== Proteins in sucrose-gradient fraction 3 of MNase-digested chromatin from Hmga2-knockout mouse embryonic fibroblasts (1 to 247 of 991) ==

SV40-immortalized embryonic fibroblasts from Hmga2-knockout mice were used to prepare native chromatin. The chromatin was digested with micrococcal nuclease, sonicated and separated by sucrose-gradient ultracentrifugation, with fractions collected from the bottom. Fraction 3 lies in the denser part of the gradient, close to where mono- and di-nucleosome-sized DNA sediments. HMGA2, an AT-hook chromatin architectural protein, is not expressed in these cells.

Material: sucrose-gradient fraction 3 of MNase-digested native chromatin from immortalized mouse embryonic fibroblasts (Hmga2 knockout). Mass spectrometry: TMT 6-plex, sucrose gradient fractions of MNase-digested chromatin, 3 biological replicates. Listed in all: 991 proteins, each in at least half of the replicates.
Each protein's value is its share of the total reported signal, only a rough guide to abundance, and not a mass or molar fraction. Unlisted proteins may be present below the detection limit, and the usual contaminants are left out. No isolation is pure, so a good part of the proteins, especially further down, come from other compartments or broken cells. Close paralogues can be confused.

Cytoplasmic dynein 1 heavy chain 1 (Dync1h1) [Q9JHU4]: 2.1%, usual location: cytoplasm and cytoskeleton; AHNAK nucleoprotein (Ahnak) [E9Q616]: 1.6%; Chromodomain-helicase-DNA-binding protein 4 (Chd4) [Q6PDQ2]: 1.6%, usual location: nucleus and cytoplasm; Elongation factor 1-alpha 1 (Eef1a1) [P10126]: 1.4%, usual location: cytoplasm and nucleus; DNA (cytosine-5)-methyltransferase (Dnmt1) [Q3UHZ3]: 1.3%; Histone H2B type 1-K (H2bc12/H2bc7/H2bc3/…) [Q8CGP1]: 1.1%, usual location: nucleus and chromosome; Myb-binding protein 1A (Mybbp1a) [Q7TPV4]: 0.99%, usual location: nucleus and nucleolus; Structural maintenance of chromosomes protein 1A (Smc1a) [Q9CU62]: 0.94%, usual location: nucleus and chromosome; Heterogeneous nuclear ribonucleoprotein U (Hnrnpu) [Q8VEK3]: 0.93%, usual location: nucleus and chromosome; Elongation factor 1-gamma (Eef1g) [Q9D8N0]: 0.92%; Spectrin alpha chain, non-erythrocytic 1 (Sptan1) [P16546]: 0.86%, usual location: cytoplasm and cytoskeleton; Heterogeneous nuclear ribonucleoproteins A2/B1 (Hnrnpa2b1) [O88569]: 0.86%, usual location: nucleus and nucleoplasm; Spectrin beta chain, non-erythrocytic 1 (Sptbn1) [Q62261]: 0.82%, usual location: cytoplasm and cytoskeleton; Histone H4 (H4c1) [P62806]: 0.8%, usual location: nucleus and chromosome; Heterogeneous nuclear ribonucleoprotein A3 (Hnrnpa3) [Q8BG05]: 0.77%, usual location: nucleus; Nucleolin (Ncl) [P09405]: 0.75%, usual location: nucleus and nucleolus; Structural maintenance of chromosomes protein 3 (Smc3) [Q9CW03]: 0.73%, usual location: nucleus and chromosome.
Transitional endoplasmic reticulum ATPase (Vcp) [Q01853]: 0.73%, usual location: cytoplasm and cytosol; Plectin (Plec) [Q9QXS1]: 0.73%, usual location: cytoplasm and cytoskeleton; Elongation factor 1-delta (Eef1d) [Q80T06]: 0.68%; Valine--tRNA ligase (Vars1) [Q9Z1Q9]: 0.67%; Vimentin (Vim) [P20152]: 0.64%, usual location: cytoplasm and cytoskeleton; Histone H2A type 1-F (Hist1h2af/Hist1h2ap/Hist1h2ao/…) [Q8CGP5]: 0.63%, usual location: nucleus and chromosome; Histone H3.2 (H3c2) [P84228]: 0.61%, usual location: nucleus and chromosome; Glutamate dehydrogenase 1, mitochondrial (Glud1) [P26443]: 0.6%, usual location: mitochondrion and endoplasmic reticulum; Heterogeneous nuclear ribonucleoprotein A1 (Hnrnpa1) [P49312]: 0.59%, usual location: nucleus and cytoplasm; Elongation factor 1-beta (Eef1b) [O70251]: 0.58%; Moesin (Msn) [P26041]: 0.57%, usual location: cell membrane and cytoplasm; ATP-dependent RNA helicase A (Dhx9) [O70133]: 0.57%, usual location: nucleus and nucleoplasm; Probable ATP-dependent RNA helicase DDX5 (Ddx5) [Q61656]: 0.56%, usual location: nucleus and nucleolus; FACT complex subunit SPT16 (Supt16h) [Q920B9]: 0.54%, usual location: nucleus and chromosome; Heterogeneous nuclear ribonucleoprotein L (Hnrnpl) [Q8R081]: 0.53%, usual location: nucleus and nucleoplasm; Cytoskeleton-associated protein 5 (Ckap5) [A2AGT5]: 0.52%, usual location: cytoplasm and cytoskeleton; Actin, cytoplasmic 2 (Actg1) [P63260]: 0.51%, usual location: cytoplasm and cytoskeleton.
Heterogeneous nuclear ribonucleoprotein U-like protein 2 (Hnrnpul2) [Q00PI9]: 0.5%, usual location: nucleus; Metastasis-associated protein MTA2 (Mta2) [Q9R190]: 0.48%, usual location: nucleus; Polyadenylate-binding protein 1 (Pabpc1) [P29341]: 0.46%, usual location: cytoplasm and stress granule; Protein RCC2 (Rcc2) [Q8BK67]: 0.46%, usual location: nucleus and nucleolus; Heterogeneous nuclear ribonucleoprotein Q (Hnrnpr) [Q8VHM5]: 0.45%; Structural maintenance of chromosomes protein 2 (Smc2) [Q8CG48]: 0.45%, usual location: nucleus and cytoplasm; Condensin complex subunit 1 (Ncapd2) [Q8K2Z4]: 0.44%, usual location: nucleus and cytoplasm; H15 domain-containing protein (H1f3) [Q3U292]: 0.43%; FACT complex subunit SSRP1 (Ssrp1) [Q08943]: 0.42%, usual location: nucleus and chromosome; Nucleophosmin (Npm1) [Q61937]: 0.41%, usual location: nucleus and nucleolus; SWI/SNF complex subunit SMARCC1 (Smarcc1) [P97496]: 0.4%, usual location: nucleus and cytoplasm; Eukaryotic translation initiation factor 3 subunit A (Eif3a) [P23116]: 0.39%, usual location: cytoplasm and cytoskeleton; Small ribosomal subunit protein uS3 (Rps3) [P62908]: 0.39%, usual location: cytoplasm and nucleus; Heterogeneous nuclear ribonucleoprotein D0 (Hnrnpd) [Q60668]: 0.38%, usual location: nucleus and cytoplasm; PC4 and SFRS1-interacting protein (Psip1) [Q99JF8]: 0.38%, usual location: nucleus; Regulator of chromosome condensation (Rcc1) [Q8VE37]: 0.36%, usual location: nucleus and chromosome; Small ribosomal subunit protein eS1 (Rps3a) [P97351]: 0.35%, usual location: cytoplasm and nucleus.
Heterogeneous nuclear ribonucleoprotein A0 (Hnrnpa0) [Q9CX86]: 0.35%, usual location: nucleus; Heterogeneous nuclear ribonucleoprotein Q (Syncrip) [Q7TMK9]: 0.35%, usual location: nucleus and nucleoplasm; Heterogeneous nuclear ribonucleoproteins C1/C2 (Hnrnpc) [Q9Z204]: 0.34%, usual location: nucleus; Activity-dependent neuroprotector homeobox protein (Adnp) [Q9Z103]: 0.34%, usual location: nucleus and chromosome; Interleukin enhancer-binding factor 3 (Ilf3) [Q9Z1X4]: 0.34%, usual location: nucleus and nucleolus; Poly [ADP-ribose] polymerase (Parp1) [Q921K2]: 0.33%; Structural maintenance of chromosomes protein 4 (Smc4) [Q8CG47]: 0.33%, usual location: nucleus and cytoplasm; Peptidyl-prolyl cis-trans isomerase B (Ppib) [P24369]: 0.32%, usual location: endoplasmic reticulum and melanosome; Threonine--tRNA ligase 1, cytoplasmic (Tars1) [Q9D0R2]: 0.32%, usual location: cytoplasm; Endoplasmic reticulum chaperone BiP (Hspa5) [P20029]: 0.32%, usual location: endoplasmic reticulum and melanosome; Core histone macro-H2A.1 (Macroh2a1) [Q9QZQ8]: 0.32%, usual location: nucleus and chromosome; Thyroid hormone receptor-associated protein 3 (Thrap3) [Q569Z6]: 0.31%, usual location: nucleus and nucleoplasm; SWI/SNF-related matrix-associated actin-dependent regulator of chromatin subfamily A member 5 (Smarca5) [Q91ZW3]: 0.31%, usual location: nucleus and chromosome; Heterogeneous nuclear ribonucleoprotein A/B (Hnrnpab) [Q99020]: 0.3%, usual location: nucleus and cytoplasm; Transcription intermediary factor 1-beta (Trim28) [Q62318]: 0.3%, usual location: nucleus; Nucleolar RNA helicase 2 (Ddx21) [Q9JIK5]: 0.3%, usual location: nucleus and nucleolus; Eukaryotic initiation factor 4A-III (Eif4a3) [Q91VC3]: 0.3%, usual location: nucleus and cytoplasm.
Pre-mRNA-processing factor 19 (Prpf19) [Q99KP6]: 0.3%, usual location: nucleus and nucleoplasm; Histone-binding protein RBBP7 (Rbbp7) [Q60973]: 0.29%, usual location: nucleus; GTP-binding nuclear protein Ran (Ran) [P62827]: 0.28%, usual location: nucleus and cytoplasm; Serine hydroxymethyltransferase, mitochondrial (Shmt2) [Q9CZN7]: 0.28%, usual location: mitochondrion and cytoplasm; Heat shock cognate 71 kDa protein (Hspa8) [P63017]: 0.28%, usual location: cytoplasm and melanosome; Cohesin subunit SA (Stag2) [A2AFF6]: 0.27%; U1 small nuclear ribonucleoprotein 70 kDa (Snrnp70) [Q62376]: 0.27%, usual location: nucleus and nucleoplasm; Apoptotic chromatin condensation inducer in the nucleus (Acin1) [Q9JIX8]: 0.27%, usual location: nucleus and nucleoplasm; Proliferation-associated protein 2G4 (Pa2g4) [P50580]: 0.27%, usual location: cytoplasm and nucleus; Histone H1.5 (H1-5) [P43276]: 0.27%, usual location: nucleus and chromosome; Protein disulfide-isomerase (P4hb) [P09103]: 0.26%, usual location: endoplasmic reticulum and melanosome; DNA-directed RNA polymerase II subunit RPB1 (Polr2a) [P08775]: 0.26%, usual location: nucleus and cytoplasm; Eukaryotic translation initiation factor 2 subunit 3, X-linked (Eif2s3x/Eif2s3y) [Q9Z0N1]: 0.25%, usual location: cytoplasm and cytosol; Lymphocyte-specific helicase (Hells) [Q60848]: 0.25%, usual location: nucleus; Heterogeneous nuclear ribonucleoprotein K (Hnrnpk) [P61979]: 0.25%, usual location: cytoplasm and nucleus; Small nuclear ribonucleoprotein Sm D2 (Snrpd2) [P62317]: 0.25%, usual location: cytoplasm and cytosol; T-complex protein 1 subunit zeta (Cct6a) [P80317]: 0.24%, usual location: cytoplasm.
Exosome RNA helicase MTR4 (Mtrex) [Q9CZU3]: 0.24%, usual location: nucleus and nucleoplasm; Condensin complex subunit 2 (Ncaph) [Q8C156]: 0.24%, usual location: nucleus and cytoplasm; ATP synthase F(1) complex subunit alpha, mitochondrial (Atp5f1a) [Q03265]: 0.23%, usual location: mitochondrion and cell membrane; Heterogeneous nuclear ribonucleoprotein M (Hnrnpm) [Q9D0E1]: 0.23%, usual location: nucleus; RNA-binding protein Raly (Raly) [Q64012]: 0.23%, usual location: nucleus; Cytoplasmic FMR1-interacting protein 1 (Cyfip1) [Q7TMB8]: 0.22%, usual location: cytoplasm and perinuclear region; ATP synthase F(1) complex catalytic subunit beta, mitochondrial (Atp5f1b) [P56480]: 0.22%, usual location: mitochondrion; Histone deacetylase 2 (Hdac2) [P70288]: 0.22%, usual location: nucleus and cytoplasm; Transferrin receptor protein 1 (Tfrc) [Q62351]: 0.22%, usual location: cell membrane and melanosome; Prolyl 4-hydroxylase subunit alpha-1 (P4ha1) [Q60715]: 0.22%, usual location: endoplasmic reticulum; Serine/arginine repetitive matrix protein 2 (Srrm2) [Q8BTI8]: 0.21%, usual location: nucleus; Nck-associated protein 1 (Nckap1) [P28660]: 0.21%, usual location: cell membrane and cell projection; Annexin A2 (Anxa2) [P07356]: 0.21%, usual location: secreted and extracellular space; Bcl-2-associated transcription factor 1 (Bclaf1) [Q8K019]: 0.21%, usual location: cytoplasm and nucleus; ATP-citrate synthase (Acly) [Q91V92]: 0.21%, usual location: cytoplasm and cytosol; Transcriptional repressor p66-beta (Gatad2b) [Q8VHR5]: 0.21%, usual location: nucleus and chromosome; RNA-binding protein FUS (Fus) [P56959]: 0.21%, usual location: nucleus.
Eukaryotic translation initiation factor 2 subunit 1 (Eif2s1) [Q6ZWX6]: 0.2%, usual location: cytoplasm and stress granule; ADP/ATP translocase 2 (Slc25a5) [P51881]: 0.2%, usual location: mitochondrion and membrane; KH domain-containing, RNA-binding, signal transduction-associated protein 1 (Khdrbs1) [Q60749]: 0.2%, usual location: nucleus and cytoplasm; U1 small nuclear ribonucleoprotein A (Snrpa) [Q62189]: 0.2%, usual location: nucleus; Double-strand-break repair protein rad21 homolog (Rad21) [Q61550]: 0.2%, usual location: nucleus and chromosome; TAR DNA-binding protein 43 (Tardbp) [Q921F2]: 0.2%, usual location: nucleus and cytoplasm; Non-SMC condensin I complex, subunit G (Ncapg) [E9PWG6]: 0.19%; Eukaryotic translation initiation factor 3 subunit B (Eif3b) [Q8JZQ9]: 0.19%, usual location: cytoplasm and stress granule; Cullin-associated NEDD8-dissociated protein 1 (Cand1) [Q6ZQ38]: 0.19%, usual location: cytoplasm and nucleus; Pinin (Pnn) [O35691]: 0.18%, usual location: nucleus and cell junction; Small ribosomal subunit protein uS5 (Rps2) [P25444]: 0.18%, usual location: cytoplasm and nucleus; Serine/threonine-protein kinase VRK1 (Vrk1) [Q80X41]: 0.18%, usual location: nucleus and cytoplasm; Small ribosomal subunit protein eS7 (Rps7) [P62082]: 0.18%, usual location: cytoplasm and cytoskeleton; Eukaryotic translation initiation factor 2 subunit 2 (Eif2s2) [Q99L45]: 0.17%, usual location: cytoplasm and cytosol; DnaJ homolog subfamily C member 8 (Dnajc8) [Q6NZB0]: 0.17%, usual location: nucleus; T-complex protein 1 subunit alpha (Tcp1) [P11983]: 0.17%, usual location: cytoplasm and cytosol; Collagen alpha-1(V) chain (Col5a1) [O88207]: 0.17%, usual location: secreted and extracellular space.
Nucleolar protein 56 (Nop56) [Q9D6Z1]: 0.17%, usual location: nucleus and nucleolus; Histone deacetylase complex subunit SAP18 (Sap18) [O55128]: 0.17%, usual location: nucleus and cytoplasm; Elongation factor 2 (Eef2) [P58252]: 0.17%, usual location: cytoplasm and nucleus; T-complex protein 1 subunit delta (Cct4) [P80315]: 0.17%, usual location: cytoplasm and melanosome; Large ribosomal subunit protein eL27 (Rpl27) [P61358]: 0.17%, usual location: cytoplasm and cytosol; Histone H1.1 (H1-1) [P43275]: 0.16%, usual location: nucleus and chromosome; Eukaryotic translation initiation factor 3 subunit C (Eif3c) [Q8R1B4]: 0.16%, usual location: cytoplasm; DNA-directed RNA polymerase II subunit RPB2 (Polr2b) [Q8CFI7]: 0.16%, usual location: nucleus; T-complex protein 1 subunit gamma (Cct3) [P80318]: 0.16%, usual location: cytoplasm; Large ribosomal subunit protein uL23 (Rpl23a) [P62751]: 0.16%, usual location: cytoplasm and nucleus; Small ribosomal subunit protein eS4 (Rps4x) [P62702]: 0.16%, usual location: cytoplasm and nucleus; Host cell factor 1 (Hcfc1) [Q61191]: 0.15%, usual location: nucleus and cytoplasm; Eukaryotic translation initiation factor 3 subunit L (Eif3l) [Q8QZY1]: 0.15%, usual location: cytoplasm; Large ribosomal subunit protein uL18 (Rpl5) [P47962]: 0.15%, usual location: cytoplasm and nucleus; E3 ubiquitin-protein ligase UHRF1 (Uhrf1) [Q8VDF2]: 0.15%, usual location: nucleus; Importin subunit alpha-1 (Kpna2) [P52293]: 0.15%, usual location: cytoplasm and nucleus; DNA repair nuclease/redox regulator APEX1 (Apex1) [P28352]: 0.15%, usual location: nucleus and nucleolus.
Core histone macro-H2A.2 (Macroh2a2) [Q8CCK0]: 0.15%, usual location: nucleus and chromosome; Unconventional myosin-XVIIIa (Myo18a) [Q9JMH9]: 0.15%, usual location: Golgi and cytoplasm; DNA topoisomerase 1 (Top1) [Q04750]: 0.15%, usual location: nucleus and nucleolus; Ahnak2 [F7DBB3]: 0.15%; Staphylococcal nuclease domain-containing protein 1 (Snd1) [Q78PY7]: 0.15%, usual location: cytoplasm and nucleus; RuvB-like 2 (Ruvbl2) [Q9WTM5]: 0.15%, usual location: nucleus and nucleoplasm; Small ribosomal subunit protein eS19 (Rps19) [Q9CZX8]: 0.15%, usual location: cytoplasm and nucleus; Cytoplasmic dynein 1 light intermediate chain 1 (Dync1li1) [Q8R1Q8]: 0.14%, usual location: cytoplasm and chromosome; Septin-9 (Septin9) [Q80UG5]: 0.14%, usual location: cytoplasm and cytoskeleton; Histone H2A.V (H2az2/H2az1) [Q3THW5]: 0.14%, usual location: nucleus and chromosome; Importin subunit beta-1 (Kpnb1) [P70168]: 0.14%, usual location: cytoplasm and nucleus; Polypyrimidine tract-binding protein 1 (Ptbp1) [P17225]: 0.14%, usual location: nucleus; Multifunctional procollagen lysine hydroxylase and glycosyltransferase LH3 (Plod3) [Q9R0E1]: 0.14%, usual location: rough endoplasmic reticulum and endoplasmic reticulum; High mobility group protein HMG-I/HMG-Y (Hmga1) [P17095]: 0.14%, usual location: nucleus and chromosome; Lamina-associated polypeptide 2, isoforms alpha/zeta (Tmpo) [Q61033]: 0.14%, usual location: nucleus and chromosome; Flap endonuclease 1 (Fen1) [P39749]: 0.14%, usual location: nucleus and nucleolus; Small ribosomal subunit protein uS9 (Rps16) [P14131]: 0.14%, usual location: cytoplasm and nucleus.
Cell division cycle 5-like protein (Cdc5l) [Q6A068]: 0.14%, usual location: nucleus and cytoplasm; Solute carrier family 25 member 3 (Slc25a3) [Q8VEM8]: 0.14%, usual location: mitochondrion; Ubiquitin carboxyl-terminal hydrolase 48 (Usp48) [Q3V0C5]: 0.14%, usual location: cytoplasm and nucleus; Prelamin-A/C (Lmna) [P48678]: 0.13%, usual location: nucleus and nucleoplasm; T-complex protein 1 subunit eta (Cct7) [P80313]: 0.13%, usual location: cytoplasm; Small ribosomal subunit protein uS7 (Rps5) [P97461]: 0.13%, usual location: cytoplasm and nucleus; Ubiquitin-ribosomal protein eS31 fusion protein (Rps27a) [P62983]: 0.13%, usual location: cytoplasm and nucleus; Splicing factor, proline- and glutamine-rich (Sfpq) [Q8VIJ6]: 0.13%, usual location: nucleus and cytoplasm; Methyl-CpG-binding domain protein 3 (Mbd3) [Q9Z2D8]: 0.13%, usual location: nucleus and chromosome; Myoferlin (Myof) [Q69ZN7]: 0.13%, usual location: cell membrane and nucleus; Caprin-1 (Caprin1) [Q60865]: 0.13%, usual location: cytoplasm and cytoplasmic ribonucleoprotein granule; Large ribosomal subunit protein uL3 (Rpl3) [P27659]: 0.13%, usual location: nucleus and nucleolus; Calnexin (Canx) [P35564]: 0.13%, usual location: endoplasmic reticulum and mitochondrion; Septin (Septin7) [E9Q1G8]: 0.13%; Non-POU domain-containing octamer-binding protein (Nono) [Q99K48]: 0.13%, usual location: nucleus and nucleolus; Collagen alpha-2(I) chain (Col1a2) [Q01149]: 0.13%, usual location: secreted and extracellular space; Probable ATP-dependent RNA helicase DDX17 (Ddx17) [Q501J6]: 0.13%, usual location: nucleus and nucleolus.
Deoxynucleoside triphosphate triphosphohydrolase SAMHD1 (Samhd1) [Q60710]: 0.12%, usual location: nucleus and chromosome; Eukaryotic translation initiation factor 3 subunit D (Eif3d) [O70194]: 0.12%, usual location: cytoplasm; Paired amphipathic helix protein Sin3a (Sin3a) [Q60520]: 0.12%, usual location: nucleus and nucleolus; Serpin H1 (Serpinh1) [P19324]: 0.12%, usual location: endoplasmic reticulum; RuvB-like 1 (Ruvbl1) [P60122]: 0.12%, usual location: nucleus and nucleoplasm; General transcription factor 3C polypeptide 1 (Gtf3c1) [Q8K284]: 0.12%, usual location: nucleus; Large ribosomal subunit protein uL5 (Rpl11) [Q9CXW4]: 0.12%, usual location: nucleus and nucleolus; Septin-11 (Septin11) [Q8C1B7]: 0.12%, usual location: cytoplasm and cytoskeleton; SWI/SNF-related matrix-associated actin-dependent regulator of chromatin subfamily B member 1 (Smarcb1) [Q9Z0H3]: 0.12%, usual location: nucleus; Caldesmon 1 (Cald1) [E9QA16]: 0.12%; ATP-dependent RNA helicase DDX39A (Ddx39a) [Q8VDW0]: 0.12%, usual location: nucleus and cytoplasm; Transformer-2 protein homolog beta (Tra2b) [P62996]: 0.12%, usual location: nucleus; Eukaryotic translation initiation factor 3 subunit I (Eif3i) [Q9QZD9]: 0.12%, usual location: cytoplasm; Non-selective voltage-gated ion channel VDAC1 (Vdac1) [Q60932]: 0.12%, usual location: mitochondrion and cell membrane; Small ribosomal subunit protein uS17 (Rps11) [P62281]: 0.12%, usual location: cytoplasm and nucleus; Large ribosomal subunit protein uL10 (Rplp0) [P14869]: 0.12%, usual location: nucleus and cytoplasm; Exosome complex component 10 (Exosc10) [P56960]: 0.12%, usual location: cytoplasm and nucleus.
Procollagen galactosyltransferase 1 (Colgalt1) [Q8K297]: 0.12%, usual location: endoplasmic reticulum; Annexin A6 (Anxa6) [P14824]: 0.12%, usual location: cytoplasm and melanosome; Myosin-9 (Myh9) [Q8VDD5]: 0.12%, usual location: cytoplasm and cytoskeleton; Cullin-1 (Cul1) [Q9WTX6]: 0.12%; Septin-2 (Septin2) [P42208]: 0.11%, usual location: cytoplasm and cytoskeleton; Poly(U)-binding-splicing factor PUF60 (Puf60) [Q3UEB3]: 0.11%, usual location: nucleus; Tubulin alpha-1A chain (Tuba1a/Tuba3a) [P68369]: 0.11%, usual location: cytoplasm and cytoskeleton; Caveolae-associated protein 1 (Cavin1) [O54724]: 0.11%, usual location: membrane and caveola; Targeting protein for Xklp2 (Tpx2) [A2APB8]: 0.11%, usual location: nucleus and cytoplasm; Abl interactor 1 (Abi1) [Q8CBW3]: 0.11%, usual location: cytoplasm and nucleus; Kinesin-like protein KIF21B (Kif21b) [Q9QXL1]: 0.11%, usual location: cytoplasm and cytoskeleton; Eukaryotic translation initiation factor 3 subunit F (Eif3f) [Q9DCH4]: 0.1%, usual location: cytoplasm; Cleavage stimulation factor subunit 2 (Cstf2) [Q8BIQ5]: 0.1%, usual location: nucleus; Transcription elongation regulator 1 (Tcerg1) [Q8CGF7]: 0.1%, usual location: nucleus; Pre-mRNA-processing factor 40 homolog A (Prpf40a) [Q9R1C7]: 0.1%, usual location: nucleus; Actin-binding protein WASF2 (Wasf2) [Q8BH43]: 0.1%, usual location: cytoplasm and cytoskeleton; Reticulon-4 (Rtn4) [Q99P72]: 0.1%, usual location: endoplasmic reticulum and cell membrane.
Cleavage stimulation factor subunit 3 (Cstf3) [Q99LI7]: 0.1%, usual location: nucleus; Actin-related protein 2/3 complex subunit 2 (Arpc2) [Q9CVB6]: 0.1%, usual location: cytoplasm and cytoskeleton; Cleavage stimulation factor subunit 1 (Cstf1) [Q99LC2]: 0.1%, usual location: nucleus; Interleukin enhancer-binding factor 2 (Ilf2) [Q9CXY6]: 0.1%, usual location: nucleus and nucleolus; Annexin A5 (Anxa5) [P48036]: 0.1%; 5'-3' exoribonuclease 2 (Xrn2) [Q9DBR1]: 0.1%, usual location: nucleus and nucleolus; Actin-related protein 2/3 complex subunit 1B (Arpc1b) [Q9WV32]: 0.099%, usual location: cytoplasm and cytoskeleton; DNA replication licensing factor MCM5 (Mcm5) [P49718]: 0.097%, usual location: nucleus and chromosome; AP-2 complex subunit beta (Ap2b1) [Q9DBG3]: 0.097%, usual location: cell membrane and membrane; RNA-binding protein with serine-rich domain 1 (Rnps1) [Q99M28]: 0.097%, usual location: nucleus and cytoplasm; Eukaryotic translation initiation factor 3 subunit H (Eif3h) [Q91WK2]: 0.097%, usual location: cytoplasm; Enhancer of rudimentary homolog (Erh) [P84089]: 0.096%, usual location: nucleus; Lysine-specific demethylase 2A (Kdm2a) [P59997]: 0.095%, usual location: nucleus and nucleoplasm; Small nuclear ribonucleoprotein-associated protein B (Snrpb/Snrpn) [P27048]: 0.095%, usual location: cytoplasm and cytosol; Annexin A3 (Anxa3) [O35639]: 0.094%; Proliferation marker protein Ki-67 (Mki67) [E9PVX6]: 0.094%, usual location: chromosome and nucleus; Metaxin-2 (Mtx2) [O88441]: 0.094%, usual location: mitochondrion.
Tyrosine-protein kinase BAZ1B (Baz1b) [Q9Z277]: 0.093%, usual location: nucleus; DNA damage-binding protein 1 (Ddb1) [Q3U1J4]: 0.093%, usual location: cytoplasm and nucleus; Lupus La protein homolog (Ssb) [P32067]: 0.093%, usual location: nucleus; Dynein axonemal heavy chain 11 (Dnah11) [Q9QZH1]: 0.092%; Apoptosis inhibitor 5 (Api5) [O35841]: 0.092%, usual location: nucleus and cytoplasm; Ribosomal L1 domain-containing protein 1 (Rsl1d1) [Q8BVY0]: 0.092%, usual location: nucleus and nucleolus; Small ribosomal subunit protein uS4 (Rps9) [Q6ZWN5]: 0.092%, usual location: cytoplasm and nucleus; Large ribosomal subunit protein uL1 (Rpl10a) [P53026]: 0.092%, usual location: cytoplasm; Radixin (Rdx) [P26043]: 0.091%, usual location: cell membrane and cytoplasm; Small ribosomal subunit protein uS13 (Rps18) [P62270]: 0.091%, usual location: cytoplasm; Large ribosomal subunit protein uL24 (Rpl26) [P61255]: 0.091%, usual location: cytoplasm; small monomeric GTPase (Rab1a) [Q5SW88]: 0.09%; T-complex protein 1 subunit beta (Cct2) [P80314]: 0.089%, usual location: cytoplasm; DNA replication licensing factor MCM3 (Mcm3) [P25206]: 0.089%, usual location: nucleus and chromosome; Pre-mRNA-splicing regulator WTAP (Wtap) [Q9ER69]: 0.087%, usual location: nucleus and nucleoplasm; WD repeat-containing protein 76 (Wdr76) [A6PWY4]: 0.086%; DNA-directed RNA polymerases I, II, and III subunit RPABC1 (Polr2e) [Q80UW8]: 0.086%, usual location: nucleus and nucleolus.
Chromodomain-helicase-DNA-binding protein 8 (Chd8) [Q09XV5]: 0.085%, usual location: nucleus; Serine/arginine-rich splicing factor 7 (Srsf7) [Q8BL97]: 0.085%, usual location: nucleus and cytoplasm; rRNA 2'-O-methyltransferase fibrillarin (Fbl) [P35550]: 0.085%, usual location: nucleus and nucleolus; Integrin beta-1 (Itgb1) [P09055]: 0.084%, usual location: cell membrane and cell projection; Tubulin beta-4B chain (Tubb4b/Tubb4a) [P68372]: 0.083%, usual location: cytoplasm and cytoskeleton; Heterogeneous nuclear ribonucleoprotein H (Hnrnph1) [O35737]: 0.083%, usual location: nucleus and nucleoplasm; Transcriptional repressor CTCF (Ctcf) [Q61164]: 0.082%, usual location: nucleus and nucleoplasm; Small ribosomal subunit protein eS10 (Rps10) [P63325]: 0.082%, usual location: cytoplasm and nucleus; Stress-70 protein, mitochondrial (Hspa9) [P38647]: 0.082%, usual location: mitochondrion and nucleus.

Core histones H2B, H4, H2A and H3.2 rank highly, together with the DNA maintenance methyltransferase Dnmt1. Both subunits of the FACT histone chaperone (Supt16h, Ssrp1) are also present, as are condensin and cohesin subunits. Cytoskeletal proteins such as spectrins, plectin and vimentin are also abundant, so the fraction contains more than nucleosomes.